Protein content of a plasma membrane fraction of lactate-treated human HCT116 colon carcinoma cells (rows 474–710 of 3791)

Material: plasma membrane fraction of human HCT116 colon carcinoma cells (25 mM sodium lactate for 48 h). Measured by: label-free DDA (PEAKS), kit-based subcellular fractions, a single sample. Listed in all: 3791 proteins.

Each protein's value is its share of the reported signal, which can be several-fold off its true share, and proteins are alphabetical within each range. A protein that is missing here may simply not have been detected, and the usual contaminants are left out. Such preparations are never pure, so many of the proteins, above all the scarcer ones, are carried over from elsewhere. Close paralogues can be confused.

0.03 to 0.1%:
ATP-binding cassette sub-family C member 2 (ABCC2) [Q92887]; Very long-chain specific acyl-CoA dehydrogenase, mitochondrial (ACADVL) [P49748]; Fructose-bisphosphate aldolase C (ALDOC) [P09972]; Annexin A3 (ANXA3) [P12429]; Annexin A7 (ANXA7) [P20073]; AP-1 complex subunit gamma-1 (AP1G1) [O43747]; AP-2 complex subunit mu (AP2M1) [Q96CW1]; Adipocyte plasma membrane-associated protein (APMAP) [Q9HDC9].
Plasma membrane calcium-transporting ATPase 4 (ATP2B4) [P23634]; V-type proton ATPase 116 kDa subunit a 1 (ATP6V0A1) [Q93050]; V-type proton ATPase subunit d 1 (ATP6V0D1) [P61421]; B-cell receptor-associated protein 31 (BCAP31) [P51572]; PAT complex subunit CCDC47 (CCDC47) [Q96A33]; CD151 antigen (CD151) [P48509]; Complement decay-accelerating factor (CD55) [P08174]; Hsp90 co-chaperone Cdc37 (CDC37) [Q16543].
Claudin-7 (CLDN7) [O95471]; 2',3'-cyclic-nucleotide 3'-phosphodiesterase (CNP) [P09543]; DnaJ homolog subfamily A member 1 (DNAJA1) [P31689]; DnaJ homolog subfamily A member 2 (DNAJA2) [O60884]; DnaJ homolog subfamily B member 11 (DNAJB11) [Q9UBS4]; Eukaryotic translation initiation factor 3 subunit B (EIF3B) [P55884]; Eukaryotic initiation factor 4A-III (EIF4A3) [P38919]; Epidermal growth factor receptor kinase substrate 8 (EPS8) [Q12929].
FAS-associated factor 2 (FAF2) [Q96CS3]; Flotillin-2 (FLOT2) [Q14254]; Retinoic acid-induced protein 3 (GPRC5A) [Q8NFJ5]; Glutathione reductase, mitochondrial (GSR) [P00390]; HLA class I histocompatibility antigen, B alpha chain (HLA-B) [P01889]; Signal peptide peptidase (HM13) [Q8TCT9]; Heterogeneous nuclear ribonucleoprotein F (HNRNPF) [P52597]; Hippocalcin-like protein 1 (HPCAL1) [P37235].
Integrin alpha-5 (ITGA5) [P08648]; Integrin beta-5 (ITGB5) [P18084]; Protein ITPRID2 (ITPRID2) [P28290]; Lysosome-associated membrane glycoprotein 2 (LAMP2) [P13473]; Mitochondrial proton/calcium exchanger protein (LETM1) [O95202]; LLGL scribble cell polarity complex component 2 (LLGL2) [Q6P1M3]; Vesicular integral-membrane protein VIP36 (LMAN2) [Q12907]; Leucine-rich repeat-containing protein 1 (LRRC1) [Q9BTT6].
Tyrosine-protein kinase Lyn (LYN) [P07948]; Cation-dependent mannose-6-phosphate receptor (M6PR) [P20645]; Mesencephalic astrocyte-derived neurotrophic factor (MANF) [P55145]; Matrin-3 (MATR3) [P43243]; Malate dehydrogenase, cytoplasmic (MDH1) [P40925]; Large ribosomal subunit protein bL12m (MRPL12) [P52815]; Major vault protein (MVP) [Q14764]; Nascent polypeptide-associated complex subunit alpha (NACA) [Q13765].
Nucleoside diphosphate kinase A (NME1) [P15531]; Nucleobindin-1 (NUCB1) [Q02818]; Prolyl 4-hydroxylase subunit alpha-1 (P4HA1) [P13674]; PDZ and LIM domain protein 5 (PDLIM5) [Q96HC4]; Phosphatidylethanolamine-binding protein 1 (PEBP1) [P30086]; ATP-dependent 6-phosphofructokinase, platelet type (PFKP) [Q01813]; 6-phosphogluconate dehydrogenase, decarboxylating (PGD) [P52209]; NADPH--cytochrome P450 reductase (POR) [P16435].
Ras-related protein Rab-5C (RAB5C) [P51148]; Ras-related C3 botulinum toxin substrate 1 (RAC1) [P63000]; Ras-related protein Rap-1b (RAP1B) [P61224]; Reticulocalbin-2 (RCN2) [Q14257]; Ribonuclease inhibitor (RNH1) [P13489]; Large ribosomal subunit protein eL14 (RPL14) [P50914]; Large ribosomal subunit protein eL36 (RPL36) [Q9Y3U8]; Small ribosomal subunit protein uS8 (RPS15A) [P62244].
Small ribosomal subunit protein eS25 (RPS25) [P62851]; Sterol carrier protein 2 (SCP2) [P22307]; Succinate dehydrogenase [ubiquinone] flavoprotein subunit, mitochondrial (SDHA) [P31040]; Choline transporter-like protein 2 (SLC44A2) [Q8IWA5]; Synaptosomal-associated protein 23 (SNAP23) [O00161]; Serine/arginine-rich splicing factor 1 (SRSF1) [Q07955]; Translocon-associated protein subunit delta (SSR4) [P51571]; Dolichyl-diphosphooligosaccharide--protein glycosyltransferase subunit STT3A (STT3A) [P46977].
Syntaxin-binding protein 2 (STXBP2) [Q15833]; Very-long-chain enoyl-CoA reductase (TECR) [Q9NZ01]; Transmembrane emp24 domain-containing protein 7 (TMED7) [Q9Y3B3]; Transmembrane emp24 domain-containing protein 9 (TMED9) [Q9BVK6]; Mitochondrial import receptor subunit TOM22 homolog (TOMM22) [Q9NS69]; Mitochondrial import receptor subunit TOM70 (TOMM70) [O94826]; Translationally-controlled tumor protein (TPT1) [P13693]; Translocating chain-associated membrane protein 1 (TRAM1) [Q15629].
Splicing factor U2AF 65 kDa subunit (U2AF2) [P26368]; Ubiquitin-conjugating enzyme E2 N (UBE2N) [P61088]; Tyrosine-protein kinase Yes (YES1) [P07947].

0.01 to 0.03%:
ATP-binding cassette sub-family D member 3 (ABCD3) [P28288]; Acetyl-CoA acetyltransferase, mitochondrial (ACAT1) [P24752]; Peroxisomal acyl-coenzyme A oxidase 1 (ACOX1) [Q15067]; Adipogenesis regulatory factor (ADIRF) [Q15847]; Activator of 90 kDa heat shock protein ATPase homolog 1 (AHSA1) [O95433]; Aldehyde dehydrogenase family 3 member A2 (ALDH3A2) [P51648]; Rho GTPase-activating protein 18 (ARHGAP18) [Q8N392]; Bifunctional purine biosynthesis protein ATIC (ATIC) [P31939]; ATP synthase F(0) complex subunit e, mitochondrial (ATP5ME) [P56385]; ATP synthase F(0) complex subunit g, mitochondrial (ATP5MG) [O75964]; Barrier-to-autointegration factor (BANF1) [O75531]; Multifunctional protein CAD (CAD) [P27708]; Caldesmon (CALD1) [Q05682]; Calcium/calmodulin-dependent protein kinase type II subunit delta (CAMK2D) [Q13557]; Macrophage-capping protein (CAPG) [P40121]; Caveolin-2 (CAV2) [P51636]; Caveolae-associated protein 1 (CAVIN1) [Q6NZI2]; CD63 antigen (CD63) [P08962].
CD81 antigen (CD81) [P60033]; Cysteine and histidine-rich domain-containing protein 1 (CHORDC1) [Q9UHD1]; Clathrin interactor 1 (CLINT1) [Q14677]; Protein canopy homolog 2 (CNPY2) [Q9Y2B0]; Catechol O-methyltransferase (COMT) [P21964]; Coatomer subunit beta (COPB1) [P53618]; Coatomer subunit beta' (COPB2) [P35606]; Coronin-1B (CORO1B) [Q9BR76]; Coactosin-like protein (COTL1) [Q14019]; Src substrate cortactin (CTTN) [Q14247]; Dolichyl-diphosphooligosaccharide--protein glycosyltransferase subunit DAD1 (DAD1) [P61803]; Aspartate--tRNA ligase, cytoplasmic (DARS1) [P14868]; DNA damage-binding protein 1 (DDB1) [Q16531]; 7-dehydrocholesterol reductase (DHCR7) [Q9UBM7]; Dihydrolipoyllysine-residue acetyltransferase component of pyruvate dehydrogenase complex, mitochondrial (DLAT) [P10515]; Dihydrolipoyl dehydrogenase, mitochondrial (DLD) [P09622]; DnaJ homolog subfamily C member 5 (DNAJC5) [Q9H3Z4]; Desmoplakin (DSP) [P15924].
Eukaryotic translation initiation factor 2 subunit 2 (EIF2S2) [P20042]; Eukaryotic translation initiation factor 2 subunit 3 (EIF2S3) [P41091]; Eukaryotic translation initiation factor 3 subunit I (EIF3I) [Q13347]; Eukaryotic translation initiation factor 3 subunit L (EIF3L) [Q9Y262]; Eukaryotic translation initiation factor 4 gamma 1 (EIF4G1) [Q04637]; Band 4.1-like protein 1 (EPB41L1) [Q9H4G0]; Erbin (ERBIN) [Q96RT1]; Endoplasmic reticulum resident protein 44 (ERP44) [Q9BS26]; Squalene synthase (FDFT1) [P37268]; Flap endonuclease 1 (FEN1) [P39748]; Peptidyl-prolyl cis-trans isomerase FKBP4 (FKBP4) [Q02790]; Ras GTPase-activating protein-binding protein 2 (G3BP2) [Q9UN86]; Glucose-6-phosphate 1-dehydrogenase (G6PD) [P11413]; Rab GDP dissociation inhibitor beta (GDI2) [P50395]; Glutamine--fructose-6-phosphate aminotransferase [isomerizing] 2 (GFPT2) [O94808]; Gamma-glutamyl hydrolase (GGH) [Q92820]; Beta-galactosidase (GLB1) [P16278]; Glutamate dehydrogenase 1, mitochondrial (GLUD1) [P00367].
N-acetylglucosamine-6-sulfatase (GNS) [P15586]; Golgi reassembly-stacking protein 2 (GORASP2) [Q9H8Y8]; Aspartate aminotransferase, cytoplasmic (GOT1) [P17174]; General transcription factor II-I (GTF2I) [P78347]; Histone H2B type F-S (H2BC12L) [P57053]; Histone H2B type 1-M (H2BC14) [Q99879]; Histone H3.3 (H3-3A) [P84243]; Very-long-chain (3R)-3-hydroxyacyl-CoA dehydratase 3 (HACD3) [Q9P035]; HLA class I histocompatibility antigen, C alpha chain (HLA-C) [P10321]; Heterogeneous nuclear ribonucleoprotein A0 (HNRNPA0) [Q13151]; Heterogeneous nuclear ribonucleoprotein A1 (HNRNPA1) [P09651]; Heterogeneous nuclear ribonucleoprotein H (HNRNPH1) [P31943]; Heterogeneous nuclear ribonucleoprotein R (HNRNPR) [O43390]; 3-hydroxyacyl-CoA dehydrogenase type-2 (HSD17B10) [Q99714]; Isoleucine--tRNA ligase, cytoplasmic (IARS1) [P41252]; Gamma-interferon-inducible lysosomal thiol reductase (IFI30) [P13284]; Interferon-induced transmembrane protein 3 (IFITM3) [Q01628]; Importin-9 (IPO9) [Q96P70].
Kinesin-1 heavy chain (KIF5B) [P33176]; Kinectin (KTN1) [Q86UP2]; LIM and SH3 domain protein 1 (LASP1) [Q14847]; Protein lin-7 homolog C (LIN7C) [Q9NUP9]; Cell surface glycoprotein MUC18 (MCAM) [P43121]; Mitochondrial carrier homolog 2 (MTCH2) [Q9Y6C9]; Myeloid-associated differentiation marker (MYADM) [Q96S97]; Myeloid-derived growth factor (MYDGF) [Q969H8]; Myosin-10 (MYH10) [P35580]; Nck-associated protein 1 (NCKAP1) [Q9Y2A7]; Acyl carrier protein, mitochondrial (NDUFAB1) [O14561]; NADH-ubiquinone oxidoreductase 75 kDa subunit, mitochondrial (NDUFS1) [P28331]; Protein Niban 2 (NIBAN2) [Q96TA1]; Protein NipSnap homolog 1 (NIPSNAP1) [Q9BPW8]; Nucleoplasmin-3 (NPM3) [O75607]; Neuroplastin (NPTN) [Q9Y639]; Nuclear migration protein nudC (NUDC) [Q9Y266]; OCIA domain-containing protein 1 (OCIAD1) [Q9NX40].
Oxysterol-binding protein-related protein 8 (OSBPL8) [Q9BZF1]; Proliferating cell nuclear antigen (PCNA) [P12004]; PDZ and LIM domain protein 1 (PDLIM1) [O00151]; Serine/threonine-protein phosphatase PGAM5, mitochondrial (PGAM5) [Q96HS1]; D-3-phosphoglycerate dehydrogenase (PHGDH) [O43175]; Plakophilin-3 (PKP3) [Q9Y446]; 5'-3' exonuclease PLD3 (PLD3) [Q8IV08]; Procollagen-lysine,2-oxoglutarate 5-dioxygenase 1 (PLOD1) [Q02809]; Protein phosphatase 3 catalytic subunit alpha (PPP3CA) [Q08209]; Palmitoyl-protein thioesterase 1 (PPT1) [P50897]; Peroxiredoxin-5, mitochondrial (PRDX5) [P30044]; Proteasome subunit alpha type-5 (PSMA5) [P28066]; Proteasome subunit alpha type-7 (PSMA7) [O14818]; 26S proteasome non-ATPase regulatory subunit 13 (PSMD13) [Q9UNM6]; 26S proteasome non-ATPase regulatory subunit 2 (PSMD2) [Q13200]; Proteasome activator complex subunit 1 (PSME1) [Q06323]; Proteasome activator complex subunit 2 (PSME2) [Q9UL46]; Receptor-type tyrosine-protein phosphatase gamma (PTPRG) [P23470].
Ras-related protein Rab-10 (RAB10) [P61026]; Ras-related protein Rab-2A (RAB2A) [P61019]; UV excision repair protein RAD23 homolog B (RAD23B) [P54727]; Ras-related protein Ral-A (RALA) [P11233]; Arginine--tRNA ligase, cytoplasmic (RARS1) [P54136]; Histone-binding protein RBBP4 (RBBP4) [Q09028]; Transforming protein RhoA (RHOA) [P61586]; Rho-related GTP-binding protein RhoG (RHOG) [P84095]; Large ribosomal subunit protein eL28 (RPL28) [P46779]; Large ribosomal subunit protein eL29 (RPL29) [P47914]; Large ribosomal subunit protein eL43 (RPL37A) [P61513]; Small ribosomal subunit protein uS9 (RPS16) [P62249]; Small ribosomal subunit protein uS13 (RPS18) [P62269]; Small ribosomal subunit protein uS10 (RPS20) [P60866]; Small ribosomal subunit protein uS12 (RPS23) [P62266]; Small ribosomal subunit protein eS24 (RPS24) [P62847]; Ubiquitin-ribosomal protein eS31 fusion protein (RPS27A) [P62979]; Ribosomal L1 domain-containing protein 1 (RSL1D1) [O76021].
Secretory carrier-associated membrane protein 1 (SCAMP1) [O15126]; Vesicle-trafficking protein SEC22b (SEC22B) [O75396]; Serine hydroxymethyltransferase, mitochondrial (SHMT2) [P34897]; S-phase kinase-associated protein 1 (SKP1) [P63208]; Solute carrier family 12 member 2 (SLC12A2) [P55011]; Sodium-coupled neutral amino acid symporter 1 (SLC38A1) [Q9H2H9]; Kunitz-type protease inhibitor 1 (SPINT1) [O43278]; Signal recognition particle 14 kDa protein (SRP14) [P37108]; Single-stranded DNA-binding protein, mitochondrial (SSBP1) [Q04837]; Translocon-associated protein subunit alpha (SSR1) [P43307]; Hsc70-interacting protein (ST13) [P50502]; Stathmin (STMN1) [P16949]; Surfeit locus protein 4 (SURF4) [O15260]; Synaptogyrin-2 (SYNGR2) [O43760]; Transmembrane emp24 domain-containing protein 2 (TMED2) [Q15363]; Tropomodulin-3 (TMOD3) [Q9NYL9]; Transportin-1 (TNPO1) [Q92973]; Tumor protein D54 (TPD52L2) [O43399].
E3 ubiquitin/ISG15 ligase TRIM25 (TRIM25) [Q14258]; Tetraspanin-6 (TSPAN6) [O43657]; Tubulin alpha-1C chain (TUBA1C) [Q9BQE3]; Thioredoxin domain-containing protein 12 (TXNDC12) [O95881]; Ubiquitin carboxyl-terminal hydrolase 5 (USP5) [P45974]; Utrophin (UTRN) [P46939]; Vasodilator-stimulated phosphoprotein (VASP) [P50552]; Visinin-like protein 1 (VSNL1) [P62760]; 14-3-3 protein eta (YWHAH) [Q04917]; CAAX prenyl protease 1 homolog (ZMPSTE24) [O75844].